Transmembrane protein 183A (TMEM183A), Homo sapiens [Q8IXX5]

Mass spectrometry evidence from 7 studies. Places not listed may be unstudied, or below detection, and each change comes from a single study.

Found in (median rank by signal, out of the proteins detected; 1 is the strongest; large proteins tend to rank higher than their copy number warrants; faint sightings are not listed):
HCT116 cells  rank 3500 of 9600 (2 studies, 2200 to 4700)
fibroblasts  rank 4100 of 7600 (1 study)
LS180 cells  rank 7400 of 11000 (1 study)

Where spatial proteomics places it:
nucleus (UniProt gives membrane)  U2OS cells

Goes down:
day 7 of neuronal induction vs undifferentiated iPSCs, in human iPSC-derived cells carrying doxycycline-inducible NGN2, cultured feeder-free: quantified only in iPSC (n=3)
day 14 of neuronal induction vs undifferentiated iPSCs, in human iPSC-derived cells carrying doxycycline-inducible NGN2, cultured feeder-free: quantified only in iPSC (n=3)
compound T (48 h) vs DMSO, in human NCI-H660 cells: 2-fold (n=3)

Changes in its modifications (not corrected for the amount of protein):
S183 phosphorylation (Q8IXX5): DYRK1A(WT)-SFB overexpression vs parental, in human RPE-1 retinal pigment epithelial cells: 1.5-fold higher (n=4)
S183 phosphorylation (Q8IXX5): kinase-dead DYRK1A(K188R)-SFB vs wild-type DYRK1A-SFB overexpression, in human RPE-1 retinal pigment epithelial cells: 1.7-fold lower (n=4)